SRRM1 Serine and arginine repetitive matrix 1, Sus scrofa

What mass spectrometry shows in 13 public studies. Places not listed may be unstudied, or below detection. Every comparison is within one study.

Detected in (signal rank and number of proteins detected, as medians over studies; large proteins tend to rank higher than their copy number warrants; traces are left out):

- ileum [#770 of 3300 (1 study)]
- endometrium [#1100 of 5100 (1 study)]
- pancreas [#1300 of 6500 (2 studies, 1100 to 1500)]
- pancreatic ductal organoids [#1600 of 8300 (1 study)]
- heart left ventricle [#1400 of 3500 (1 study)]
- duodenum [#1600 of 3500 (1 study)]
- liver [#2200 of 5600 (1 study)]
- airway leukocytes [#1500 of 2400 (1 study)]
- anterior pituitary cells [#2600 of 6400 (1 study)]
- jejunum [#1900 of 3500 (1 study)]
- proximal colon [#2000 of 3500 (1 study)]
- longissimus dorsi muscle [#3200 of 5100 (1 study)]
- pituitary gland [#3800 of 6400 (1 study)]
- lung [#4100 of 6100 (1 study)]

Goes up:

- Duchenne muscular dystrophy model (DMD exon 52 deletion) vs wild type — skeletal muscle (tibialis cranialis) of 3.5-month-old pigs — 1.5x (n=3)

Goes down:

- 6 months vs 0 months old, large-body Lijiang pigs — longissimus dorsi muscle of large-body Lijiang pigs — 2x (n=3)
- 6 months vs 0 months old, small-body Lijiang pigs — longissimus dorsi muscle of small-body Lijiang pigs — 2x (n=3)